Arabidopsis thaliana At3g17340 ARM repeat superfamily protein

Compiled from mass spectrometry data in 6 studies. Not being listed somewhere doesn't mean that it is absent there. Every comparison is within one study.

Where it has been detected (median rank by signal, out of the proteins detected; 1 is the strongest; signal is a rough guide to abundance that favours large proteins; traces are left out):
- root [no. 3400 of 7100 (2 studies, 3400 to 3500)]
- whole plant [no. 5900 of 10000 (1 study)]
- seed [no. 5200 of 7800 (1 study)]

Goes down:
- Cvi-0 vs Col-0, imbibed seeds, monosomal fraction — seeds of Arabidopsis thaliana accession Cvi-0 vs seeds of Arabidopsis thaliana accession Col-0 — 2.5× (n=3)
- carbon starvation vs control with carbon — Arabidopsis thaliana Col-0 plants — quantified only in control (n=4)